# Saccharomyces cerevisiae MRP2 Small ribosomal subunit protein uS14m [P10663]

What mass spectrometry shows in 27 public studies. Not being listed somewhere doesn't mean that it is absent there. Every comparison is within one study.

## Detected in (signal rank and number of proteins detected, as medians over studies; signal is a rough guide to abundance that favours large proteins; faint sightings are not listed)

* cultured cells	#1800 of 3900 (23 studies, middle half 1300 to 2300)

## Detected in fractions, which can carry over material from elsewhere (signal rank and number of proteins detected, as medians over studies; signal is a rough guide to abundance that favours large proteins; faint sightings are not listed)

* cultured cells, mitochondria	#420 of 2700 (4 studies, 330 to 450)

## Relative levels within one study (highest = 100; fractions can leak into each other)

* fractions of cultured cells: 3,000 g pellet 100, 1,000 g pellet 75, 6,000 g pellet 22

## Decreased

* nitrogen limitation (C/N 30) vs carbon limitation — Saccharomyces cerevisiae chemostat cultures at dilution rate 0.2 per hour — 1.7-fold (n=2)
* nitrogen limitation (C/N 50) vs carbon limitation — Saccharomyces cerevisiae chemostat cultures at dilution rate 0.2 per hour — 2.7-fold (n=2)
* 10 h vs 0 h in sporulation medium — diploid SK1 budding yeast cells — 1.7-fold (n=3)
* 37 °C vs 23 °C in wild type — mitochondria isolated from Saccharomyces cerevisiae YPH499 cells — 1.8-fold (n=4)

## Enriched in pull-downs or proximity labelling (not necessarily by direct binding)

* FLAG-tagged Jlp2 pull-down vs HA-tagged Jlp2 control — anti-FLAG pull-downs from Saccharomyces cerevisiae cells — 11-fold (n=4)